LOC100807798 (NADP-dependent oxidoreductase domain-containing protein) in Glycine max

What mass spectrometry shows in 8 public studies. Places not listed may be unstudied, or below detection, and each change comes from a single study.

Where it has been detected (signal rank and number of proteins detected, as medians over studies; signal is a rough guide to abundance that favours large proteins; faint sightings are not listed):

alternative protein food: rank 290 of 4300 (1 study)
root: rank 900 of 5500 (1 study)
radicle: rank 690 of 3100 (1 study)
tofu: rank 790 of 1300 (1 study)
seed: rank 1300 of 3500 (1 study)
miso (microbial community with Glycine max): rank 780 of 1200 (1 study)
leaf: rank 1100 of 1900 (3 studies, 760 to 1300)